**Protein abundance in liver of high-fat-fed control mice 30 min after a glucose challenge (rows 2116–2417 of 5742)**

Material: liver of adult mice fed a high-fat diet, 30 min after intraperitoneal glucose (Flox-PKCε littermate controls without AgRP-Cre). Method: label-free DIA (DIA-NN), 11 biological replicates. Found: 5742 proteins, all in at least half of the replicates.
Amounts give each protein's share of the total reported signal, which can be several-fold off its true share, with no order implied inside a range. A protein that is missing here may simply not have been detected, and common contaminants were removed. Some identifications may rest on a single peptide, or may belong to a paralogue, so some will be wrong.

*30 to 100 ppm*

* 1700010I14Rik
* Aamp
* Abca17
* Abcb10
* Abcb7
* Abcd1
* Abhd6
* Acbd3
* Actl6a
* Adprs
* Afg3l1
* Agk
* Agmo
* Aip
* Akt1s1
* Amdhd2
* Amfr
* Ap1s1
* Ap2a1
* Ap3b1
* Apoa5
* Arhgdib
* Armc1
* Arsb
* Atp5o
* Atp6v1f
* Aup1
* Bnip1
* Bola3
* Bri3bp
* Btd
* Bub3
* C2cd2
* C4b
* Capn1
* Ccar1
* Cd38
* Cd68
* Cda
* Cds2
* Celf1
* Chchd10
* Chil3
* Chordc1
* Clcc1
* Clec4f
* Clmn
* Clptm1
* Cmah
* Cmpk2
* Coa6
* Commd3
* Coro1a
* Cox20
* Crk
* Csrp1
* Cul5
* Dap3
* Dcaf8
* Dcakd
* Ddx17
* Ddx21
* Dek
* Dhrs3
* Dhx15
* Dkc1
* Dr1
* Drap1
* Drg1
* Drg2
* Dsp
* Dtymk
* Ecsit
* Eif2s3x
* Eif3m
* Eif4h
* Elac2
* Emc8
* Emg1
* Emilin1
* Enpp3
* Eps15
* Eps15l1
* Erg28
* Exosc3
* Fam234a
* Fam98a
* Fam98b
* Fcgrt
* Fhl1
* Flot2
* Fxr2
* G0s2
* Galk2
* Gatd1
* Gfm2
* Gmppa
* Gna11
* Gnas
* Gng5
* Gstm5
* Hax1
* Hnf4a
* Hnrnpa3
* Hpcal1
* Hras
* Iqgap1
* Itga1
* Itgal
* Jup
* Lamtor3
* Larp4
* Lcmt1
* Ldlr
* Lgals8
* Lims1
* Lpgat1
* Lrrfip1
* Luc7l2
* Maip1
* Mfn1
* Micos13
* Mif4gd
* Mmaa
* Mme
* Mov10
* Mrpl13
* Mrpl17
* Mrpl18
* Mrpl38
* Mrpl39
* Mrpl43
* Mrpl46
* Mrpl49
* Mrpl55
* Mrps10
* Mrps18b
* Mrps24
* Mrps27
* Mrps30
* Mrps31
* Mrps33
* Mrrf
* Msrb1
* Msrb2
* Mtif2
* Mtus1
* Mylk
* Myo6
* Myo9b
* Naa50
* Nae1
* Napg
* Nceh1
* Ncstn
* Ndufaf4
* Nelfcd
* Nfib
* Nhlrc2
* Nif3l1
* Nop58
* Nqo1
* Nsun2
* Nudt2
* Numa1
* Numb
* Opa3
* Osbpl8
* Paip1
* Palld
* Palmd
* Parp9
* Pcdh1
* Pcmt1
* Pds5a
* Pef1
* Pemt
* Pex11g
* Pfkm
* Pgm2
* Pgm5
* Phf5a
* Pik3ap1
* Pir
* Pithd1
* Pld3
* Plpp3
* Pnpt1
* Ppat
* Ppp1cb
* Pqbp1
* Prorsd1
* Prpf40a
* Prpf8
* Psme3
* Ptpmt1
* Ptpn11
* Pttg1ip
* Rad23a
* Rbm14
* Rbm25
* Rbm47
* Rcc1
* Rex1bd
* Rhpn2
* Rnf114
* Rnf181
* Rnf185
* Rock1
* Romo1
* S100a6
* Sat2
* Sdr39u1
* Sdsl
* Serpinb1a
* Sf3a1
* Sh3bgrl3
* Shtn1
* Slc2a9
* Slc31a1
* Slc39a14
* Slc6a13
* Slco2b1
* Smap1
* Snap29
* Snrpd1
* Snw1
* Snx12
* Spcs1
* Srp19
* Srp54
* Srsf5
* Srsf6
* Ssr2
* Stab2
* Stat1
* Stau1
* Strn3
* Stx12
* Surf1
* Syap1
* Synj2bp
* Tagln
* Taok3
* Tbl2
* Tbrg4
* Tcea1
* Tdrd3
* Tefm
* Thtpa
* Tmem258
* Tmx1
* Tomm5
* Top2b
* Trim25
* Trim6
* Ttll12
* Tysnd1
* Uba2
* Ubap2l
* Ube2g2
* Ube2h
* Ubr4
* Usp12
* Vps13c
* Vps36
* Vps4b
* Wasl
* Xpo1
* Zpr1
* Zyx

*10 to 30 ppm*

* Aar2
* Apof
* Arsa
* Bet1
* C8a
* Ccdc51
* Cnot1
* Dnajc19
* Enpp1
* Ensa
* Errfi1
* Glb1
* Ifitm3
* Lsr
* Mapre3
* Mipep
* Mtfr1l
* Ndrg1
* Nhp2
* Orm1
* Pex1
* Pgpep1
* Raly
* Rcn1
* Sf3a3
* Slc38a4
* Spryd7
* Tfr2
* Tgfbi
* Tjp2
* Trabd